Mesocricetus auratus Agpat3 (1-acyl-sn-glycerol-3-phosphate acyltransferase gamma)

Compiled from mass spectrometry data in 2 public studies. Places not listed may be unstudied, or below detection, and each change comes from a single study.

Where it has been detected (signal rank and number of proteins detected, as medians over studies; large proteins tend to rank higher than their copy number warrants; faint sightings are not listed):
* inferior colliculus  rank 1200 of 5000 (1 study)
* BHK-21 cells  rank 2500 of 7000 (1 study)

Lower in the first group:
* hamster BHK-21 fibroblast cells | 4 °C cold exposure vs 37 °C | 1.5-fold (n=4)